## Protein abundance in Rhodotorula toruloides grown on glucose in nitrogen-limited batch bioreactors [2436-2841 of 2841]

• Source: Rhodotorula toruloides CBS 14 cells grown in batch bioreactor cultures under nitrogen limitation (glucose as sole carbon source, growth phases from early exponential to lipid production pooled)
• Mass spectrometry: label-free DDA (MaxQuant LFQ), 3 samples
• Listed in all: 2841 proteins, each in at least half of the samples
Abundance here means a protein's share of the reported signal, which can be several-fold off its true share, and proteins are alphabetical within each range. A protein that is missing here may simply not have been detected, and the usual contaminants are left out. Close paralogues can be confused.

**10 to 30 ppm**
• RHTO_00055, Chromosome segregation protein, Pcs1
• RHTO_00083, Uncharacterized protein
• RHTO_00186, Nucleoporin Pom152
• RHTO_00332, carboxypeptidase C
• RHTO_00338, ATP-dependent RNA helicase
• RHTO_00378, Programmed cell death protein 5
• RHTO_00458, Uncharacterized protein
• RHTO_00503, Proteophosphoglycan ppg4
• RHTO_00614, FAD synthase
• RHTO_00633, DNA-directed RNA polymerase II subunit RPB11
• RHTO_00656, RNA-binding protein VTS1
• RHTO_00668, NADH:ubiquinone oxidoreductase, 17.2kDa subunit
• RHTO_00681, Centromere/kinetochore protein ZW10
• RHTO_00766, Vacuolar protein sorting-associated protein VPS5
• RHTO_00908, WHIM1 domain-containing protein
• RHTO_00974, Antibiotic biosynthesis monooxygenase
• RHTO_01065, Nucleolar GTP-binding protein 2
• RHTO_01166, Peroxisomal membrane protein Pmp47
• RHTO_01254, Rho GTPase activation protein domain containing protein
• RHTO_01298, Amidohydrolase domain containing protein
• RHTO_01423, ferroxidase
• RHTO_01492, Oxysterol-binding protein
• RHTO_01745, Squalene monooxygenase
• RHTO_01865, Proteophosphoglycan ppg4
• RHTO_01964, Peptidyl-prolyl cis-trans isomerase, cyclophilin-type
• RHTO_02478, Ornithine cyclodeaminase
• RHTO_02595, G protein alpha subunit
• RHTO_02610, KRR1 interacting protein 1
• RHTO_02676, Ribosome biogenesis protein Tsr1
• RHTO_02683, WSC and DUF1996 domain containing protein
• RHTO_02870, Catabolite degradation protein
• RHTO_02901, Nucleoporin protein Ndc1-Nup family protein
• RHTO_02968, Chaperone regulator
• RHTO_03069, Exostosin-like protein, glycosyltransferase family 47 protein
• RHTO_03088, Leucine-rich repeat extensin-like protein 5
• RHTO_03107, Pre-mRNA-splicing factor SYF2
• RHTO_03170, DNA damage-binding protein CMR1
• RHTO_03176, isoleucine--tRNA ligase
• RHTO_03256, SRP40 domain containing protein
• RHTO_03379, Anaphase promoting complex subunit 1
• RHTO_03508, Ubiquitin-conjugating enzyme E2 O
• RHTO_03581, VHS domain containing protein
• RHTO_03601, Ubiquinone biosynthesis, ABC1 family protein
• RHTO_03608, Late endosome to vacuole transport-related protein
• RHTO_03627, DASH complex subunit DUO1
• RHTO_03643, NGG1p interacting factor 3, NIF3
• RHTO_03669, Type B carboxylesterase domain containing protein
• RHTO_03692, Secreted protein
• RHTO_03719, Phosphatidylethanolamine N-methyltransferase
• RHTO_03863, Mitochondrial exoribonuclease Cyt-4
• RHTO_03917, 3-oxoacyl-(Acyl-carrier-protein) reductase
• RHTO_03936, Non-structural maintenance of chromosomes element 4
• RHTO_04018, tRNA-splicing endonuclease subunit sen54
• RHTO_04069, COP9 signalosome complex subunit 3
• RHTO_04071, NAD-dependent epimerase/dehydratase
• RHTO_04137, E2 ubiquitin-conjugating enzyme
• RHTO_04241, Exocyst complex component sec6
• RHTO_04270, mRNA-capping enzyme subunit beta
• RHTO_04290, RNA helicase
• RHTO_04383, Oligosaccharyltransferase complex subunit gamma
• RHTO_04394, Mitochondrial chaperone bcs1
• RHTO_04521, Tetratricopeptide repeat containing protein
• RHTO_04578, C6 transcription factor
• RHTO_04801, RNA helicase
• RHTO_04927, Protein of Arf GTPase activating protein family
• RHTO_04940, Glutathione S-transferase kappa
• RHTO_05279, Condensin complex subunit 3
• RHTO_05321, Thioredoxin
• RHTO_05455, ABC transporter
• RHTO_05510, Sas10p
• RHTO_05594, Proteasome subunit beta
• RHTO_05661, Macrofage activating glycoprotein
• RHTO_05710, Arginine N-methyltransferase
• RHTO_05717, DnaJ and TPR domain containing protein
• RHTO_05776, tRNA specific adenosine deaminase
• RHTO_05830, Protein farnesyltransferase/geranylgeranyltransferase type-1 subunit alpha
• RHTO_05885, Lysophosphatidic acid acyltransferase / lysophosphatidylinositol acyltransferase
• RHTO_05974, GABA permease
• RHTO_06280, ENTH domain containing protein
• RHTO_06285, Voltage gated chloride channel domain-containing protein
• RHTO_06377, Pumilio homology domain family member 3
• RHTO_06544, Beta-catenin-like protein 1
• RHTO_06606, Protein arginine methyltransferase NDUFAF7
• RHTO_06689, RNA helicase
• RHTO_06753, Sphingosine kinase
• RHTO_06801, L-fucose transporter
• RHTO_06940, Mitochondrial outer membrane protein IML2
• RHTO_06960, Protein of glucose/ribitol dehydrogenase family
• RHTO_06980, RNA helicase
• RHTO_06992, Elongation factor 1 alpha-like protein
• RHTO_07011, THO complex subunit 2
• RHTO_07019, WD40 repeat containing protein
• RHTO_07249, Zinc-binding alcohol
• RHTO_07440, DNA-binding protein creA
• RHTO_07444, MFS sugar transporter
• RHTO_07611, Uncharacterized protein
• RHTO_07625, mRNA stability protein
• RHTO_07676, Uroporphyrin-III C-methyltransferase
• RHTO_07685, RNA polymerase II-associated protein 1
• RHTO_07961, Uridine phosphorylase
• RHTO_07993, Mitochondrial protein
• RHTO_08020, Transcription initiation factor TFIID TATA-box-binding protein
• RHTO_08083, Stress responsive A/B barrel domain containing protein
• RHTO_08094, Vacuolar protein sorting-associated protein 27
• RHTO_08144, Methyltransferase domain-containing protein

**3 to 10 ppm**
• BNA4, Kynurenine 3-monooxygenase
• MED5, Mediator of RNA polymerase II transcription subunit 5
• NBP35, Cytosolic Fe-S cluster assembling factor NBP35
• RHTO_00013, tRNA-dihydrouridine(16/17) synthase [NAD(P)(+)]
• RHTO_00030, Tuberin
• RHTO_00079, Spliceosomal protein DIB1
• RHTO_00087, Helicase MOV-10
• RHTO_00115, non-specific serine/threonine protein kinase
• RHTO_00119, aldehyde dehydrogenase (NAD(+))
• RHTO_00189, Oxoglutarate/iron-dependent oxygenase
• RHTO_00212, Tenascin XB
• RHTO_00256, Tuftelin-interacting protein 11
• RHTO_00298, Conserved oligomeric Golgi complex subunit 2
• RHTO_00371, Mitochondrial inner membrane protease ATP23
• RHTO_00372, Pre-mRNA polyadenylation factor Fip1 domain-containing protein
• RHTO_00383, Nucleosome remodeling complex ATPase subunit (Snf2h)
• RHTO_00437, Casein kinase II subunit beta
• RHTO_00482, X-linked retinitis pigmentosa GTPase regulator-like protein
• RHTO_00544, Exocyst complex component EXO84
• RHTO_00554, Serine threonine-protein phosphatase 4 regulatory subunit 2
• RHTO_00564, NAD dependent oxidoreductase
• RHTO_00576, Tubulin/FtsZ, GTPase domain containing protein
• RHTO_00583, Zn(2)-C6 transcription factor
• RHTO_00604, Uncharacterized protein
• RHTO_00606, Aldo-keto reductase
• RHTO_00672, Required for respiratory growth protein 9, mitochondrial
• RHTO_00676, UBA-like domain containing protein
• RHTO_00717, Rho GTPase-activating protein
• RHTO_00733, Actin-binding, cofilin/tropomyosin type domain containing protein
• RHTO_00816, Bestrophin/UPF0187 family protein
• RHTO_00828, Vacuolar protein sorting VPS16
• RHTO_00839, MFS transporter, SP family, solute carrier family 2 (Myo-inositol transporter), member 13
• RHTO_00862, Thiamin pyrophosphokinase-related protein
• RHTO_00894, Protein YIP
• RHTO_00898, Dual specificity phosphatase ibp1
• RHTO_00911, Nucleotide-binding protein
• RHTO_00921, U3 small nucleolar ribonucleoprotein protein IMP4
• RHTO_00949, Pyridoxal 4-dehydrogenase
• RHTO_01000, BUD22 family protein
• RHTO_01110, ATP-dependent rna helicase dbp8
• RHTO_01140, Armadillo repeat containing protein
• RHTO_01149, histone deacetylase
• RHTO_01191, Methylglutaconyl-CoA hydratase
• RHTO_01234, CTLH domain-containing protein
• RHTO_01257, Kynurenine formamidase
• RHTO_01261, SH4 domain protein
• RHTO_01268, Uncharacterized protein
• RHTO_01274, Apoptosis regulator
• RHTO_01321, Ribosomal rna-processing protein 12
• RHTO_01363, Transcription initiation factor IIA subunit 2
• RHTO_01388, Calcium calmodulin-dependent protein kinase
• RHTO_01405, Calcium binding protein 39
• RHTO_01476, DUF221 domain containing membrane protein
• RHTO_01563, Serine/threonine protein kinase Chk1
• RHTO_01578, Transcription initiation factor IIB
• RHTO_01590, Multi-sensor hybrid histidine kinase
• RHTO_01671, Ribonuclease
• RHTO_01683, Phenol 2-monooxygenase
• RHTO_01689, DUF1769 family protein
• RHTO_01728, AP-3 complex subunit beta-2
• RHTO_01769, Shikimate 5-dehydrogenase
• RHTO_01813, DNA-directed RNA polymerase III subunit RPC3
• RHTO_01844, Ubiquitin carboxyl-terminal hydrolase
• RHTO_01915, precorrin-2 dehydrogenase
• RHTO_01938, Thiamine pyrophosphokinase
• RHTO_01945, Phospholipid:diacylglycerol acyltransferase
• RHTO_01970, Xylitol dehydrogenase
• RHTO_01975, AB hydrolase-1 domain-containing protein
• RHTO_02007, Protein of RNA polymerase III Rpc4 family
• RHTO_02019, MFS transporter
• RHTO_02037, SNF7 family protein, charged multivesicular body protein 6
• RHTO_02046, ADP-ribosylation factor-related protein 1
• RHTO_02080, Molybdopterin synthase/thiamin biosynthesis sulfur carrier, beta-grasp protein
• RHTO_02111, Uncharacterized protein
• RHTO_02121, VPS9 domain protein
• RHTO_02161, Biotin-[acetyl-CoA-carboxylase] ligase
• RHTO_02195, DNA mismatch repair protein
• RHTO_02258, Exosome complex exonuclease RRP6
• RHTO_02306, Dolichyl-phosphate-mannose--protein mannosyltransferase
• RHTO_02311, ELYS-like domain-containing protein
• RHTO_02326, Proteophosphoglycan 5
• RHTO_02333, Acid phosphatase
• RHTO_02356, Amidohydrolase 3
• RHTO_02366, Gamma-butyrobetaine dioxygenase, autophagy-related protein 8
• RHTO_02511, Phosphatidylethanolamine-binding protein
• RHTO_02516, Pleckstrin-like domain-containing protein
• RHTO_02546, Aldo-keto reductase
• RHTO_02552, Apa2p
• RHTO_02633, 6-coumarate-CoA ligase
• RHTO_02660, DNA polymerase
• RHTO_02665, GTPase activating protein
• RHTO_02675, RNA lariat debranching enzyme
• RHTO_02677, Post-GPI attachment to proteins factor 3
• RHTO_02732, Beta-lactamase-like protein 2
• RHTO_02768, Mitochondrion NAD(P)-binding protein
• RHTO_02796, Viral A-type inclusion protein repeat containing protein
• RHTO_02800, 3-hydroxybutyryl-CoA dehydrogenase
• RHTO_02893, Short-chain dehydrogenase/reductase SDR family protein
• RHTO_02951, ATP-dependent RNA helicase
• RHTO_02964, phosphoinositide 5-phosphatase
• RHTO_02970, Zinc finger, RING-type domain containing protein
• RHTO_02995, Catabolite repression protein creC
• RHTO_02996, Glycoside hydrolase, family 5
• RHTO_03013, [histone H3]-trimethyl-L-lysine(4) demethylase
• RHTO_03073, Nitrogen permease regulator 3
• RHTO_03092, TEA domain family member 1/3/4
• RHTO_03152, RNA helicase
• RHTO_03153, tryptophan--tRNA ligase
• RHTO_03163, Signal recognition particle receptor subunit beta
• RHTO_03166, E2 ubiquitin-conjugating enzyme
• RHTO_03195, A-pheromone processing metallopeptidase ste23
• RHTO_03212, Ribonuclease E inhibitor RraA/Dimethylmenaquinone methyltransferase domain containing protein
• RHTO_03259, Glycoside Hydrolase Family 16 protein, CBM8 containing
• RHTO_03304, rRNA adenine N(6)-methyltransferase
• RHTO_03306, MYB DNA binding protein
• RHTO_03318, 6-pyruvoyltetrahydropterin synthase
• RHTO_03340, C6 transcription factor (Mut3)
• RHTO_03342, 3-oxoacyl-[acyl-carrier protein] reductase
• RHTO_03370, Protein of eukaryotic translation initiation factor SUI1 family
• RHTO_03433, PWWP domain protein
• RHTO_03606, Pentatricopeptide repeat protein
• RHTO_03723, Membrane-associated, eicosanoid/glutathione metabolism (MAPEG) protein
• RHTO_03732, non-specific serine/threonine protein kinase
• RHTO_03763, Thioredoxin
• RHTO_03811, Nucleolar protein 9
• RHTO_03824, Chaperone regulator
• RHTO_03839, Regulator of nonsense transcripts 2
• RHTO_03875, Gly-Xaa carboxypeptidase
• RHTO_03914, Endopolyphosphatase
• RHTO_03927, Vacuolar ABC heavy metal transporter Hmt1
• RHTO_03931, Patatin-like phospholipase domain-containing protein
• RHTO_03939, Cytokinin riboside 5'-monophosphate phosphoribohydrolase LOG family protein
• RHTO_03945, DASH complex subunit DAM1
• RHTO_03984, Uncharacterized protein
• RHTO_04022, Uncharacterized protein
• RHTO_04057, MFS transporter, major inositol transporter
• RHTO_04175, Threonine aldolase
• RHTO_04273, Cell cycle control protein, Cwf19
• RHTO_04310, Aldehyde dehydrogenase
• RHTO_04316, XRRM domain-containing protein
• RHTO_04338, Endosomal peripheral membrane protein
• RHTO_04417, GTPase inhibitor
• RHTO_04467, Leucine-rich repeat containing protein 68
• RHTO_04482, Histone deacetylation protein Rxt3
• RHTO_04491, NADPH:adrenodoxin oxidoreductase, mitochondrial
• RHTO_04507, Structural maintenance of chromosomes protein
• RHTO_04530, Cohesin complex subunit SCC1
• RHTO_04551, Rab escort protein
• RHTO_04586, beta-N-acetylhexosaminidase
• RHTO_04669, Glycerone kinase
• RHTO_04691, Importin 11
• RHTO_04744, Tpa:(Transport protein particle) complex protein Trs85
• RHTO_04782, ABC drug exporter AtrF
• RHTO_04796, DNA-directed DNA polymerase
• RHTO_04799, Soluble epoxide hydrolase
• RHTO_04969, Neutral amino acid permease
• RHTO_04972, Rho guanyl-nucleotide exchange factor
• RHTO_05027, ubiquitinyl hydrolase 1
• RHTO_05029, COP9 signalosome complex subunit 12
• RHTO_05040, Glutamyl-tRNA(Gln) amidotransferase subunit A, mitochondrial
• RHTO_05052, ATPase, AFG1-like protein
• RHTO_05059, tRNA (guanine(9)-N1)-methyltransferase
• RHTO_05081, Uncharacterized protein
• RHTO_05110, Palmitoyl-protein thioesterase
• RHTO_05139, Sulfate transporter
• RHTO_05156, Double-strand break repair protein
• RHTO_05294, Rint-1 family protein
• RHTO_05361, Kinetochore protein SPC25
• RHTO_05363, Late secretory pathway protein AVL9 family protein
• RHTO_05376, Trafficking protein particle complex subunit
• RHTO_05479, tRNA (guanine(26)-N(2))-dimethyltransferase
• RHTO_05491, Short-chain dehydrogenase/reductase SDR family protein
• RHTO_05515, Alpha/beta hydrolase, epoxide hydrolase-like protein
• RHTO_05530, F-box domain, cyclin-like domain containing protein
• RHTO_05566, Lectin, mannose-binding 2
• RHTO_05578, Glutathione transferase omega-1
• RHTO_05589, Cystathionine gamma-synthase
• RHTO_05607, Uncharacterized protein
• RHTO_05611, Pentatricopeptide repeat containing protein
• RHTO_05656, MFS monocarboxylate transporter
• RHTO_05743, tRNA (guanine(10)-N(2))-methyltransferase
• RHTO_05770, Usp (Universal stress protein) family protein
• RHTO_05788, Proteophosphoglycan ppg4
• RHTO_05820, Dihydrodipicolinate synthase
• RHTO_05831, 2-hydroxyacid dehydrogenase
• RHTO_05833, EXTL2-like UDP-GlcNAc:heparan alpha-N-acetylhexosaminyltransferase
• RHTO_05846, chitinase
• RHTO_05905, Actin cytoskeleton organization protein
• RHTO_05931, TFIIS N-terminal domain-containing protein
• RHTO_05933, Altered inheritance of mitochondria protein 6
• RHTO_05945, Actin-related protein 8
• RHTO_05953, Uncharacterized protein
• RHTO_05955, Protein arginine methyltransferase NDUFAF7
• RHTO_05959, [RNA-polymerase]-subunit kinase
• RHTO_06038, Spindle pole body component Alp6
• RHTO_06171, Tyrosine--tRNA ligase
• RHTO_06202, Taurine dioxygenase
• RHTO_06243, Spindle assembly checkpoint component MAD1
• RHTO_06295, Ferredoxin-nitrate reductase
• RHTO_06324, Kinetochore protein NDC80
• RHTO_06339, m7GpppX diphosphatase
• RHTO_06367, DNA-directed DNA polymerase
• RHTO_06383, Cytochrome P450, family 46, subfamily A (Cholesterol 24(S)-hydroxylase)
• RHTO_06444, Mediator of RNA polymerase II transcription subunit 18
• RHTO_06537, Tetratricopeptide repeat containing protein
• RHTO_06583, Uncharacterized protein
• RHTO_06584, U three protein 7
• RHTO_06590, Mitochondrial carrier protein, family 25 member 40
• RHTO_06656, Proteasome assembly chaperone 3
• RHTO_06668, Ran-binding protein
• RHTO_06695, Actin-like protein ARP6
• RHTO_06731, Proteophosphoglycan ppg4
• RHTO_06758, Antiviral protein SKI3
• RHTO_06767, tRNA (M5U54) methyltransferase Trm2
• RHTO_06810, Nicotinate-nucleotide pyrophosphorylase [carboxylating]
• RHTO_06812, AMFR protein
• RHTO_06861, Heat shock transcription factor
• RHTO_06931, AMMECR1 domain containing protein
• RHTO_07009, Armadillo-type fold domain containing protein
• RHTO_07021, Aminomethyltransferase
• RHTO_07026, GDP/GTP exchange factor Sec2p
• RHTO_07035, protein-tyrosine-phosphatase
• RHTO_07039, IRSp53/MIM-like domain-containing protein
• RHTO_07130, Proteophosphoglycan ppg4
• RHTO_07138, Sterol 3-beta-glucosyltransferase
• RHTO_07224, Structural maintenance of chromosomes protein 5
• RHTO_07225, Exocyst complex component protein
• RHTO_07232, Aspartate aminotransferase
• RHTO_07257, Bis(5'-adenosyl)-triphosphatase
• RHTO_07262, chitin deacetylase
• RHTO_07274, Nuclear pore complex, nucleoporin 88 family protein
• RHTO_07279, Sentrin-specific protease 1
• RHTO_07294, Glycosyl-hydrolase
• RHTO_07324, Alpha/beta fold family hydrolase
• RHTO_07326, Protein of Emopamil-binding family
• RHTO_07330, Translin-associated factor X
• RHTO_07347, tRNA nucleotidyltransferase (CCA-adding enzyme)
• RHTO_07372, Mitogen-activated protein kinase kinase kinase
• RHTO_07399, RNA helicase
• RHTO_07455, Chromatin modification-related protein
• RHTO_07473, Proteophosphoglycan ppg4
• RHTO_07540, Protein of Nucleotide-diphospho-sugar transferase, predicted family
• RHTO_07541, Jumonji domain containing protein
• RHTO_07575, Nuclear mRNA splicing factor-associated protein
• RHTO_07599, DNA damage-binding protein 1
• RHTO_07656, Uncharacterized protein
• RHTO_07701, Zn(2)-C6 transcription factor
• RHTO_07738, Phosphatidylinositol transporter
• RHTO_07783, Casein kinase II subunit beta
• RHTO_07788, Protein of CoA-transferase family III
• RHTO_07799, Exopolyphosphatase
• RHTO_07818, Mediator complex subunit 1
• RHTO_07897, histidine kinase
• RHTO_07987, DNA mismatch repair protein MutS
• RHTO_08001, Pre-mRNA-splicing factor cwc22
• RHTO_08023, Sec20 family protein
• RHTO_08035, Arrestin domain protein
• RHTO_08074, PSP1 family protein
• RHTO_08078, Enhancer of mRNA-decapping protein 3
• RHTO_08117, Cullin 4

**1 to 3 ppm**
• RHTO_00493, Origin recognition complex, subunit 5
• RHTO_00648, dihydropyrimidinase
• RHTO_00964, Exocyst complex component Sec8
• RHTO_01433, DUF1115 domain protein
• RHTO_01642, Site-specific DNA-methyltransferase (Adenine-specific)
• RHTO_03094, Transcription initiation protein SPT3
• RHTO_03204, SNF7 family protein
• RHTO_03430, Protein of heat shock protein Hsp70 family
• RHTO_04040, DNA polymerase epsilon subunit B
• RHTO_04248, Queuosine 5'-phosphate N-glycosylase/hydrolase
• RHTO_04374, Serine/threonine-protein phosphatase 2A activator
• RHTO_04472, GARP complex subunit Vps53
• RHTO_04555, Uncharacterized protein
• RHTO_04560, Protein-ER retention-related protein
• RHTO_04711, Vacuolar sorting protein, Vps52/Sac2 family protein
• RHTO_05069, Ribonuclease T2-like
• RHTO_05250, tRNA modification GTPase
• RHTO_05558, G protein-coupled receptor 89A
• RHTO_05651, C6 transcription factor
• RHTO_05818, Mandelate racemase/muconate lactonizing enzyme
• RHTO_05970, Acyl-CoA dehydrogenase
• RHTO_06029, Aspartic-type endopeptidase
• RHTO_06098, cyclin-dependent kinase
• RHTO_06284, Kinase
• RHTO_06325, BRCT domain protein Brc1
• RHTO_06842, Peroxisomal 3,2-trans-enoyl-CoA isomerase
• RHTO_06866, F-box protein pof6
• RHTO_07205, Vacuole-associated enzyme activator complex component Vac14
• RHTO_07229, SGT1 family protein
• RHTO_07278, Transcription factor TFIIIC complex subunit Sfc4
• RHTO_07366, UBA domain-containing protein
• RHTO_07499, Taurine catabolism dioxygenase TauD
• RHTO_07604, Uncharacterized protein
• RHTO_07670, Sister chromatid cohesion protein
• RHTO_07815, Cyclin-dependent protein kinase
• RHTO_07819, non-specific serine/threonine protein kinase

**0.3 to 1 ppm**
• RHTO_00100, Oxoglutarate iron-dependent oxygenase
• RHTO_01836, RING-type E3 ubiquitin transferase
• RHTO_01880, Nonribosomal peptide synthase
• RHTO_06824, Glycosyltransferase family 90 protein
• RHTO_07211, histidine kinase